Title: Histone-arginine methyltransferase CARM1 (CARM1) in Equus caballus

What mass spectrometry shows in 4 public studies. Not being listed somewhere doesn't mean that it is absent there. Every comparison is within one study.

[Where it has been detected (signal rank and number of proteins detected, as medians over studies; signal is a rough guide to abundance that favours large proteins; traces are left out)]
• right atrium [rank 2000 of 4800 (1 study)]
• deep digital flexor tendon [rank 2000 of 3900 (1 study)]
• common digital extensor tendon [rank 2000 of 3800 (1 study)]
• superficial digital flexor tendon [rank 2400 of 4600 (1 study)]
• myofibroblasts [rank 2000 of 3200 (1 study)]
• right ventricle [rank 2500 of 4600 (1 study)]
• left atrium [rank 2500 of 4500 (1 study)]
• left ventricle [rank 2500 of 4500 (1 study)]
• articular cartilage [rank 2100 of 3000 (1 study)]